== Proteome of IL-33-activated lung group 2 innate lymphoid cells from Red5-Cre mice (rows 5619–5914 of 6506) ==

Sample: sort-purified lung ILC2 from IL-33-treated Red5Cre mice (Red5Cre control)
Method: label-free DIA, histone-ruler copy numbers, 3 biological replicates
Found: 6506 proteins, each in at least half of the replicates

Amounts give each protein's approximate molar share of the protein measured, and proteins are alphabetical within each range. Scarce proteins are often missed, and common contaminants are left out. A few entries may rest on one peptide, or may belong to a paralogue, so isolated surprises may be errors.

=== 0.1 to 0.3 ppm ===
{"Gene": "Abca7", "Description": "ATP-binding cassette sub-family A member 7"}
{"Gene": "Abcb8", "Description": "Mitochondrial potassium channel ATP-binding subunit"}
{"Gene": "Abi2", "Description": "Abl interactor 2"}
{"Gene": "Acad10", "Description": "Acyl-CoA dehydrogenase family member 10"}
{"Gene": "Acox1", "Description": "Peroxisomal acyl-coenzyme A oxidase 1"}
{"Gene": "Agap3", "Description": "Arf-GAP with GTPase, ANK repeat and PH domain-containing protein 3"}
{"Gene": "Agrn", "Description": "Agrin"}
{"Gene": "Ahdc1", "Description": "Transcription factor Gibbin"}
{"Gene": "Akap10", "Description": "A-kinase anchor protein 10, mitochondrial"}
{"Gene": "Akt3", "Description": "RAC-gamma serine/threonine-protein kinase"}
{"Gene": "Alg12", "Description": "Dol-P-Man:Man(7)GlcNAc(2)-PP-Dol alpha-1,6-mannosyltransferase"}
{"Gene": "Alkbh7", "Description": "Alpha-ketoglutarate-dependent dioxygenase alkB homolog 7, mitochondrial"}
{"Gene": "Alyref2", "Description": "Aly/REF export factor 2"}
{"Gene": "Amigo1", "Description": "Amphoterin-induced protein 1"}
{"Gene": "Ankrd27", "Description": "Ankyrin repeat domain-containing protein 27"}
{"Gene": "Ankrd39", "Description": "Ankyrin repeat domain-containing protein 39"}
{"Gene": "Aplf", "Description": "Aprataxin and PNK-like factor"}
{"Gene": "Apobr", "Description": "Apolipoprotein B receptor"}
{"Gene": "Arfip2", "Description": "Arfaptin-2"}
{"Gene": "Arhgap31", "Description": "Rho GTPase-activating protein 31"}
{"Gene": "Arl15", "Description": "ADP-ribosylation factor-like protein 15"}
{"Gene": "Arnt", "Description": "Aryl hydrocarbon receptor nuclear translocator"}
{"Gene": "Asap1", "Description": "Arf-GAP with SH3 domain, ANK repeat and PH domain-containing protein 1"}
{"Gene": "Asb11", "Description": "Ankyrin repeat and SOCS box protein 11"}
{"Gene": "Atad5", "Description": "ATPase family AAA domain-containing protein 5"}
{"Gene": "Atf7ip", "Description": "Activating transcription factor 7-interacting protein 1"}
{"Gene": "Atp2c1", "Description": "Calcium-transporting ATPase type 2C member 1"}
{"Gene": "Atxn2", "Description": "Ataxin-2"}
{"Gene": "Atxn7l3", "Description": "Ataxin-7-like protein 3"}
{"Gene": "Baiap2", "Description": "BAR/IMD domain-containing adapter protein 2"}
{"Gene": "Bcor", "Description": "BCL-6 corepressor"}
{"Gene": "Becn1", "Description": "Beclin-1"}
{"Gene": "Birc2", "Description": "Baculoviral IAP repeat-containing protein 2"}
{"Gene": "Brf1", "Description": "Transcription factor IIIB 90 kDa subunit"}
{"Gene": "Bscl2", "Description": "Seipin"}
{"Gene": "Btbd9", "Description": "BTB/POZ domain-containing protein 9"}
{"Gene": "Cars2", "Description": "Probable cysteine--tRNA ligase, mitochondrial"}
{"Gene": "Casc3", "Description": "Protein CASC3"}
{"Gene": "Casp9", "Description": "Caspase-9"}
{"Gene": "Ccdc117", "Description": "Coiled-coil domain-containing protein 117"}
{"Gene": "Ccdc137", "Description": "Coiled-coil domain-containing protein 137"}
{"Gene": "Ccdc90b", "Description": "Coiled-coil domain-containing protein 90B, mitochondrial"}
{"Gene": "Ccnd3", "Description": "G1/S-specific cyclin-D3"}
{"Gene": "Ccsap", "Description": "Centriole, cilia and spindle-associated protein"}
{"Gene": "Cd1d1", "Description": "Antigen-presenting glycoprotein CD1d1"}
{"Gene": "Cd63", "Description": "CD63 antigen"}
{"Gene": "Cdc37l1", "Description": "Hsp90 co-chaperone Cdc37-like 1"}
{"Gene": "Cdkn2d", "Description": "Cyclin-dependent kinase 4 inhibitor D"}
{"Gene": "Cdt1", "Description": "DNA replication factor Cdt1"}
{"Gene": "Cdyl2", "Description": "Chromodomain Y-like protein 2"}
{"Gene": "Cenpo", "Description": "Centromere protein O"}
{"Gene": "Cenpt", "Description": "Centromere protein T"}
{"Gene": "Cep63", "Description": "Centrosomal protein of 63 kDa"}
{"Gene": "Clk4", "Description": "Dual specificity protein kinase CLK4"}
{"Gene": "Cnih1", "Description": "Protein cornichon homolog 1"}
{"Gene": "Cntrob", "Description": "Centrobin"}
{"Gene": "Col4a1", "Description": "Collagen alpha-1(IV) chain"}
{"Gene": "Comp", "Description": "Cartilage oligomeric matrix protein"}
{"Gene": "Coq4", "Description": "Ubiquinone biosynthesis protein COQ4 homolog, mitochondrial"}
{"Gene": "Cox10", "Description": "Protoheme IX farnesyltransferase, mitochondrial"}
{"Gene": "Crtc1", "Description": "CREB-regulated transcription coactivator 1"}
{"Gene": "Csgalnact2", "Description": "Chondroitin sulfate N-acetylgalactosaminyltransferase 2"}
{"Gene": "Cux1", "Description": "Homeobox protein cut-like 1"}
{"Gene": "Cwf19l2", "Description": "CWF19-like protein 2"}
{"Gene": "Dalrd3", "Description": "DALR anticodon-binding domain-containing protein 3"}
{"Gene": "Ddx59", "Description": "Probable ATP-dependent RNA helicase DDX59"}
{"Gene": "Dhx58", "Description": "ATP-dependent RNA helicase DHX58"}
{"Gene": "Diaph2", "Description": "Protein diaphanous homolog 2"}
{"Gene": "Dnajc16", "Description": "DnaJ homolog subfamily C member 16"}
{"Gene": "Dop1b", "Description": "Protein DOP1B"}
{"Gene": "Drosha", "Description": "Ribonuclease 3"}
{"Gene": "Dvl2", "Description": "Segment polarity protein dishevelled homolog DVL-2"}
{"Gene": "E2f3", "Description": "Transcription factor E2F3"}
{"Gene": "Ecd", "Description": "Protein ecdysoneless homolog"}
{"Gene": "Enpp4", "Description": "Bis(5'-adenosyl)-triphosphatase enpp4"}
{"Gene": "Ep300", "Description": "Histone acetyltransferase p300"}
{"Gene": "Esrra", "Description": "Steroid hormone receptor ERR1"}
{"Gene": "Etfbkmt", "Description": "Electron transfer flavoprotein beta subunit lysine methyltransferase"}
{"Gene": "Fam104a", "Description": "Family with sequence similarity 104, member A"}
{"Gene": "Fam78a", "Description": "Protein FAM78A"}
{"Gene": "Fancd2", "Description": "Fanconi anemia group D2 protein homolog"}
{"Gene": "Fastkd2", "Description": "FAST kinase domain-containing protein 2, mitochondrial"}
{"Gene": "Fbxl18", "Description": "F-box and leucine-rich repeat protein 18"}
{"Gene": "Fbxl6", "Description": "F-box/LRR-repeat protein 6"}
{"Gene": "Fchsd2", "Description": "F-BAR and double SH3 domains protein 2"}
{"Gene": "Fn1", "Description": "Fibronectin"}
{"Gene": "Fuom", "Description": "Fucose mutarotase"}
{"Gene": "Gabpb1", "Description": "GA-binding protein subunit beta-1"}
{"Gene": "Galnt4", "Description": "Polypeptide N-acetylgalactosaminyltransferase 4"}
{"Gene": "Glrx2", "Description": "Glutaredoxin-2, mitochondrial"}
{"Gene": "Golga4", "Description": "Golgin subfamily A member 4"}
{"Gene": "Golim4", "Description": "Golgi integral membrane protein 4"}
{"Gene": "Gpatch4", "Description": "G patch domain-containing protein 4"}
{"Gene": "Gpr183", "Description": "G-protein coupled receptor 183"}
{"Gene": "Gxylt1", "Description": "Glucoside xylosyltransferase 1"}
{"Gene": "Gzmb", "Description": "Granzyme B(G,H)"}
{"Gene": "Hdac6", "Description": "Protein deacetylase HDAC6"}
{"Gene": "Hint3", "Description": "Adenosine 5'-monophosphoramidase HINT3"}
{"Gene": "Hps3", "Description": "BLOC-2 complex member HPS3"}
{"Gene": "Hspb1", "Description": "Heat shock protein beta-1"}
{"Gene": "Ighmbp2", "Description": "DNA-binding protein SMUBP-2"}
{"Gene": "Il1rap", "Description": "Interleukin-1 receptor accessory protein"}
{"Gene": "Incenp", "Description": "Inner centromere protein"}
{"Gene": "Ipcef1", "Description": "Interactor protein for cytohesin exchange factors 1"}
{"Gene": "Isca1", "Description": "Iron-sulfur cluster assembly 1 homolog, mitochondrial"}
{"Gene": "Itfg1", "Description": "T-cell immunomodulatory protein"}
{"Gene": "Itga3", "Description": "Integrin alpha-3"}
{"Gene": "Itgam", "Description": "Integrin alpha-M"}
{"Gene": "Itgb3bp", "Description": "Centromere protein R"}
{"Gene": "Jtb", "Description": "Protein JTB"}
{"Gene": "Kansl1", "Description": "KAT8 regulatory NSL complex subunit 1"}
{"Gene": "Kiaa1549", "Description": "UPF0606 protein KIAA1549"}
{"Gene": "Klhl6", "Description": "Kelch-like protein 6"}
{"Gene": "L1cam", "Description": "Neural cell adhesion molecule L1"}
{"Gene": "Lcn2", "Description": "Neutrophil gelatinase-associated lipocalin"}
{"Gene": "Ldlr", "Description": "Low-density lipoprotein receptor"}
{"Gene": "Lias", "Description": "Lipoyl synthase, mitochondrial"}
{"Gene": "Lin37", "Description": "Protein lin-37 homolog"}
{"Gene": "Lin9", "Description": "Protein lin-9 homolog"}
{"Gene": "Llgl1", "Description": "Lethal(2) giant larvae protein homolog 1"}
{"Gene": "Lnx2", "Description": "Ligand of Numb protein X 2"}
{"Gene": "Maoa", "Description": "Amine oxidase [flavin-containing] A"}
{"Gene": "Mapk7", "Description": "Mitogen-activated protein kinase 7"}
{"Gene": "Mbip", "Description": "MAP3K12-binding inhibitory protein 1"}
{"Gene": "Mef2d", "Description": "Myocyte-specific enhancer factor 2D"}
{"Gene": "Mettl15", "Description": "12S rRNA N(4)-cytidine methyltransferase METTL15"}
{"Gene": "Mettl23", "Description": "Histone-arginine methyltransferase METTL23"}
{"Gene": "Mfap4", "Description": "Microfibril-associated glycoprotein 4"}
{"Gene": "Mfsd6", "Description": "Major facilitator superfamily domain-containing protein 6"}
{"Gene": "Micu1", "Description": "Calcium uptake protein 1, mitochondrial"}
{"Gene": "Mindy2", "Description": "Ubiquitin carboxyl-terminal hydrolase MINDY-2"}
{"Gene": "Mkln1", "Description": "Muskelin"}
{"Gene": "Mknk1", "Description": "MAP kinase-interacting serine/threonine-protein kinase 1"}
{"Gene": "Mms22l", "Description": "Protein MMS22-like"}
{"Gene": "Mpo", "Description": "Myeloperoxidase"}
{"Gene": "Mrm3", "Description": "rRNA methyltransferase 3, mitochondrial"}
{"Gene": "Mroh1", "Description": "Maestro heat-like repeat-containing protein family member 1"}
{"Gene": "Mrtfb", "Description": "Myocardin-related transcription factor B"}
{"Gene": "Mtm1", "Description": "Myotubularin"}
{"Gene": "Myh11", "Description": "Myosin-11"}
{"Gene": "Myom2", "Description": "Myomesin 2"}
{"Gene": "Nab1", "Description": "NGFI-A-binding protein 1"}
{"Gene": "Nckipsd", "Description": "NCK-interacting protein with SH3 domain"}
{"Gene": "Ncor2", "Description": "Nuclear receptor corepressor 2"}
{"Gene": "Ndor1", "Description": "NADPH-dependent diflavin oxidoreductase 1"}
{"Gene": "Ndufab1", "Description": "Acyl carrier protein, mitochondrial"}
{"Gene": "Ndufaf6", "Description": "NADH dehydrogenase (ubiquinone) complex I, assembly factor 6"}
{"Gene": "Neil1", "Description": "Endonuclease 8-like 1"}
{"Gene": "Nek1", "Description": "Serine/threonine-protein kinase Nek1"}
{"Gene": "Nemp1", "Description": "Nuclear envelope integral membrane protein 1"}
{"Gene": "Nepro", "Description": "Nucleolus and neural progenitor protein"}
{"Gene": "Nfic", "Description": "Nuclear factor 1 C-type"}
{"Gene": "Ngrn", "Description": "Neugrin"}
{"Gene": "Nhej1", "Description": "Non-homologous end-joining factor 1"}
{"Gene": "Nkrf", "Description": "NF-kappa-B-repressing factor"}
{"Gene": "Nmnat1", "Description": "Nicotinamide/nicotinic acid mononucleotide adenylyltransferase 1"}
{"Gene": "Notch2", "Description": "Neurogenic locus notch homolog protein 2"}
{"Gene": "Nrp1", "Description": "Neuropilin-1"}
{"Gene": "Nt5dc2", "Description": "5'-nucleotidase domain-containing 2"}
{"Gene": "Orai2", "Description": "Protein orai-2"}
{"Gene": "Orc6", "Description": "Origin recognition complex subunit 6"}
{"Gene": "Ormdl3", "Description": "ORM1-like protein 3"}
{"Gene": "Otud7b", "Description": "OTU domain-containing protein 7B"}
{"Gene": "Oxr1", "Description": "Oxidation resistance protein 1"}
{"Gene": "P4ha1", "Description": "Prolyl 4-hydroxylase subunit alpha-1"}
{"Gene": "Pakap", "Description": "PALM2-AKAP2 fusion protein"}
{"Gene": "Panx1", "Description": "Pannexin-1"}
{"Gene": "Pard3", "Description": "Partitioning defective 3 homolog"}
{"Gene": "Parp12", "Description": "Protein mono-ADP-ribosyltransferase PARP12"}
{"Gene": "Pask", "Description": "PAS domain-containing serine/threonine-protein kinase"}
{"Gene": "Pclaf", "Description": "PCNA-associated factor"}
{"Gene": "Pdcd7", "Description": "Programmed cell death protein 7"}
{"Gene": "Phactr2", "Description": "Phosphatase and actin regulator"}
{"Gene": "Phaf1", "Description": "Phagosome assembly factor 1"}
{"Gene": "Pheta2", "Description": "Sesquipedalian-2"}
{"Gene": "Phf1", "Description": "PHD finger protein 1"}
{"Gene": "Phrf1", "Description": "PHD and RING finger domain-containing protein 1"}
{"Gene": "Plg", "Description": "Plasminogen"}
{"Gene": "Plxdc2", "Description": "Plexin domain-containing protein 2"}
{"Gene": "Plxna1", "Description": "Plexin-A1"}
{"Gene": "Pms1", "Description": "PMS1 homolog 1, mismatch repair system component"}
{"Gene": "Pole2", "Description": "DNA polymerase epsilon subunit 2"}
{"Gene": "Polm", "Description": "DNA-directed DNA/RNA polymerase mu"}
{"Gene": "Polr3h", "Description": "DNA-directed RNA polymerase III subunit RPC8"}
{"Gene": "Polr3k", "Description": "DNA-directed RNA polymerase III subunit RPC10"}
{"Gene": "Ppic", "Description": "Peptidyl-prolyl cis-trans isomerase C"}
{"Gene": "Prkca", "Description": "Protein kinase C alpha type"}
{"Gene": "Pros1", "Description": "Vitamin K-dependent protein S"}
{"Gene": "Prr12", "Description": "Proline-rich protein 12"}
{"Gene": "Psen2", "Description": "Presenilin-2"}
{"Gene": "Pus3", "Description": "tRNA pseudouridine(38/39) synthase"}
{"Gene": "Pxdc1", "Description": "PX domain-containing protein 1"}
{"Gene": "Pxmp4", "Description": "Peroxisomal membrane protein 4"}
{"Gene": "Pygo2", "Description": "Pygopus 2"}
{"Gene": "Q9CR55", "Description": "UPF0547 protein C16orf87 homolog"}
{"Gene": "Rad1", "Description": "Cell cycle checkpoint protein RAD1"}
{"Gene": "Rad9a", "Description": "Cell cycle checkpoint control protein RAD9A"}
{"Gene": "Ralgapa1", "Description": "Ral GTPase-activating protein subunit alpha-1"}
{"Gene": "Ralyl", "Description": "RNA-binding Raly-like protein"}
{"Gene": "Rbmxl2", "Description": "RNA-binding motif protein, X-linked-like 2"}
{"Gene": "Rce1", "Description": "CAAX prenyl protease 2"}
{"Gene": "Rcn3", "Description": "Reticulocalbin-3"}
{"Gene": "Rft1", "Description": "Man(5)GlcNAc(2)-PP-dolichol translocation protein RFT1"}
{"Gene": "Rictor", "Description": "Rapamycin-insensitive companion of mTOR"}
{"Gene": "Ripk2", "Description": "Receptor-interacting serine/threonine-protein kinase 2"}
{"Gene": "Rit1", "Description": "GTP-binding protein Rit1"}
{"Gene": "Rnf214", "Description": "RING finger protein 214"}
{"Gene": "Rnf220", "Description": "E3 ubiquitin-protein ligase Rnf220"}
{"Gene": "Rnf222", "Description": "RING finger protein 222"}
{"Gene": "Rnf5", "Description": "E3 ubiquitin-protein ligase RNF5"}
{"Gene": "RO60", "Description": "RNA-binding protein Ro60"}
{"Gene": "Rsrp1", "Description": "Arginine/serine-rich protein 1"}
{"Gene": "Rwdd2b", "Description": "RWD domain-containing protein 2B"}
{"Gene": "Sap30l", "Description": "Histone deacetylase complex subunit SAP30L"}
{"Gene": "Sdhaf2", "Description": "Succinate dehydrogenase assembly factor 2, mitochondrial"}
{"Gene": "Sec22a", "Description": "Vesicle-trafficking protein SEC22a"}
{"Gene": "Septin10", "Description": "Septin-10"}
{"Gene": "Serpina1d", "Description": "Alpha-1-antitrypsin 1-4"}
{"Gene": "Serpinh1", "Description": "Serpin H1"}
{"Gene": "Setd2", "Description": "Histone-lysine N-methyltransferase SETD2"}
{"Gene": "Shpk", "Description": "Sedoheptulokinase"}
{"Gene": "Sinhcaf", "Description": "SIN3-HDAC complex-associated factor"}
{"Gene": "Slc12a7", "Description": "Solute carrier family 12 member 7"}
{"Gene": "Slc25a15", "Description": "Mitochondrial ornithine transporter 1"}
{"Gene": "Slc25a53", "Description": "Solute carrier family 25, member 53"}
{"Gene": "Slc35b3", "Description": "Adenosine 3'-phospho 5'-phosphosulfate transporter 2"}
{"Gene": "Slc35c1", "Description": "GDP-fucose transporter 1"}
{"Gene": "Slc38a1", "Description": "Sodium-coupled neutral amino acid symporter 1"}
{"Gene": "Slc38a2", "Description": "Sodium-coupled neutral amino acid symporter 2"}
{"Gene": "Slx4ip", "Description": "Protein SLX4IP"}
{"Gene": "Sorbs1", "Description": "Sorbin and SH3 domain-containing protein 1"}
{"Gene": "Sp4", "Description": "Transcription factor Sp4"}
{"Gene": "Spice1", "Description": "Spindle and centriole-associated protein 1"}
{"Gene": "Spindoc", "Description": "Spindlin interactor and repressor of chromatin-binding protein"}
{"Gene": "Spns1", "Description": "Protein spinster homolog 1"}
{"Gene": "Sppl2a", "Description": "Signal peptide peptidase-like 2A"}
{"Gene": "Spty2d1", "Description": "Protein SPT2 homolog"}
{"Gene": "Srfbp1", "Description": "Serum response factor-binding protein 1"}
{"Gene": "Srr", "Description": "Serine racemase"}
{"Gene": "St8sia4", "Description": "CMP-N-acetylneuraminate-poly-alpha-2,8-sialyltransferase"}
{"Gene": "Stard7", "Description": "StAR-related lipid transfer protein 7, mitochondrial"}
{"Gene": "Stk3", "Description": "Serine/threonine-protein kinase 3"}
{"Gene": "Stk38l", "Description": "Serine/threonine-protein kinase 38-like"}
{"Gene": "Stx2", "Description": "Syntaxin-2"}
{"Gene": "Stxbp1", "Description": "Syntaxin-binding protein 1"}
{"Gene": "Sumf1", "Description": "Formylglycine-generating enzyme"}
{"Gene": "Syvn1", "Description": "E3 ubiquitin-protein ligase synoviolin"}
{"Gene": "Tab2", "Description": "TGF-beta-activated kinase 1 and MAP3K7-binding protein 2"}
{"Gene": "Taf1", "Description": "Transcription initiation factor TFIID subunit 1"}
{"Gene": "Tbc1d20", "Description": "TBC1 domain family member 20"}
{"Gene": "Tbc1d22b", "Description": "TBC1 domain family, member 22B"}
{"Gene": "Tbck", "Description": "TBC domain-containing protein kinase-like protein"}
{"Gene": "Thbs1", "Description": "Thrombospondin-1"}
{"Gene": "Timm10", "Description": "Mitochondrial import inner membrane translocase subunit Tim10"}
{"Gene": "Timm10b", "Description": "Mitochondrial import inner membrane translocase subunit Tim10 B"}
{"Gene": "Tmc8", "Description": "Transmembrane channel-like protein 8"}
{"Gene": "Tmem134", "Description": "Transmembrane protein 134"}
{"Gene": "Tmem164", "Description": "Transmembrane protein 164"}
{"Gene": "Tmem168", "Description": "Transmembrane protein 168"}
{"Gene": "Tmem177", "Description": "Transmembrane protein 177"}
{"Gene": "Tmem231", "Description": "Transmembrane protein 231"}
{"Gene": "Tmem258", "Description": "Dolichyl-diphosphooligosaccharide--protein glycosyltransferase subunit TMEM258"}
{"Gene": "Tmem260", "Description": "Protein O-mannosyl-transferase TMEM260"}
{"Gene": "Tnfsf10", "Description": "Tumor necrosis factor ligand superfamily member 10"}
{"Gene": "Tox", "Description": "Thymocyte selection-associated high mobility group box protein TOX"}
{"Gene": "Tox2", "Description": "TOX high mobility group box family member 2"}
{"Gene": "Traf3ip2", "Description": "E3 ubiquitin ligase TRAF3IP2"}
{"Gene": "Trappc14", "Description": "Trafficking protein particle complex subunit 14"}
{"Gene": "Trim30a", "Description": "Tripartite motif-containing protein 30A"}
{"Gene": "Trnau1ap", "Description": "tRNA selenocysteine 1-associated protein 1"}
{"Gene": "Trps1", "Description": "Zinc finger transcription factor Trps1"}
{"Gene": "Tsc2", "Description": "Tuberin"}
{"Gene": "Tsen15", "Description": "tRNA-splicing endonuclease subunit Sen15"}
{"Gene": "Tspyl1", "Description": "Testis-specific Y-encoded-like protein 1"}
{"Gene": "Ttc14", "Description": "Tetratricopeptide repeat protein 14"}
{"Gene": "Ttn", "Description": "Titin"}
{"Gene": "Unk", "Description": "RING finger protein unkempt homolog"}
{"Gene": "Usp34", "Description": "Ubiquitin carboxyl-terminal hydrolase 34"}
{"Gene": "Uvssa", "Description": "UV-stimulated scaffold protein A"}
{"Gene": "Vgll4", "Description": "Transcription cofactor vestigial-like protein 4"}
{"Gene": "Vps50", "Description": "Syndetin"}
{"Gene": "Wdr83", "Description": "WD repeat domain-containing protein 83"}
{"Gene": "Zc3h7a", "Description": "Zinc finger CCCH type-containing 7 A"}
{"Gene": "Zcchc9", "Description": "Zinc finger CCHC domain-containing protein 9"}
{"Gene": "Zdhhc18", "Description": "Palmitoyltransferase ZDHHC18"}
{"Gene": "Zfc3h1", "Description": "Zinc finger, C3H1-type-containing"}
{"Gene": "Zfyve1", "Description": "Zinc finger FYVE domain-containing protein 1"}
{"Gene": "Zfyve19", "Description": "Abscission/NoCut checkpoint regulator"}
{"Gene": "Zhx2", "Description": "Zinc fingers and homeoboxes protein 2"}
{"Gene": "Zmym3", "Description": "Zinc finger MYM-type protein 3"}
{"Gene": "Zmym4", "Description": "Zinc finger MYM-type protein 4"}
{"Gene": "Znf276", "Description": "Zinc finger protein 276"}
{"Gene": "Znf574", "Description": "Zinc finger protein 574"}
{"Gene": "Znf687", "Description": "Zinc finger protein 687"}
{"Gene": "Znhit3", "Description": "Zinc finger HIT domain-containing protein 3"}
{"Gene": "Zscan26", "Description": "Zinc finger and SCAN domain-containing protein 26"}